BT_0680, Cation efflux system protein czcA in Bacteroides thetaiotaomicron

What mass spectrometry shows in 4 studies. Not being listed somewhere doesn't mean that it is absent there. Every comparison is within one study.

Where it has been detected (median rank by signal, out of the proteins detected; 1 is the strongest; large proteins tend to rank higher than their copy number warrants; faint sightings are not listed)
cultured cells	rank 980 of 1900 (4 studies, 890 to 1100)
cultured cells (Bacteroides thetaiotaomicron with Agathobacter rectalis)	rank 1300 of 2000 (1 study)

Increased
mucin vs glucose as sole carbon source, in Bacteroides thetaiotaomicron VPI-5482 cultures in minimal medium: 1.8x (n=3)

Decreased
rokA (glucokinase) deletion vs wild type, in whole cells of Bacteroides thetaiotaomicron VPI-5482: 3.4x (n=5)
ppGpp0 in rokA deletion vs rokA deletion alone, in whole cells of Bacteroides thetaiotaomicron VPI-5482: 2.6x (n=5)
rokA deletion in ppGpp0 background vs ppGpp0 alone, in whole cells of Bacteroides thetaiotaomicron VPI-5482: 6.4x (n=6)